**PF3D7_1110400, RNA-binding protein, putative, Plasmodium falciparum**

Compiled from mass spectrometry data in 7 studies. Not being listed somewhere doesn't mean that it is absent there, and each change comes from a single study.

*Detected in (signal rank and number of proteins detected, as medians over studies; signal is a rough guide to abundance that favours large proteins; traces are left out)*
- cultured cells	rank 400 of 3800 (2 studies, 360 to 440)
- gametocytes	rank 440 of 4300 (1 study)
- asexual blood stage (Plasmodium falciparum with Homo sapiens)	rank 610 of 5900 (1 study)
- cultured cells (Plasmodium falciparum with Homo sapiens)	rank 980 of 2500 (1 study)
- stage V gametocytes	rank 1300 of 2300 (1 study)

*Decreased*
- GD1 knockout vs wild type, day 5, in Plasmodium falciparum gametocytes in cultured human red blood cells: 1.8-fold (n=5)

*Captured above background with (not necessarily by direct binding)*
- PhIL1-BirA-GFP with biotin vs wild-type 3D7 with biotin, in streptavidin pull-downs from Plasmodium falciparum PfPhIL1-BirA-GFP blood-stage parasites vs streptavidin pull-downs from Plasmodium falciparum 3D7 blood-stage parasites: 3.3-fold (n=2)
- SPM3-BirA*-GFP pull-down vs parental control pull-down, in streptavidin pull-downs from Plasmodium falciparum 3D7-iGP stage III gametocytes grown in human erythrocytes: 2.7-fold (n=3)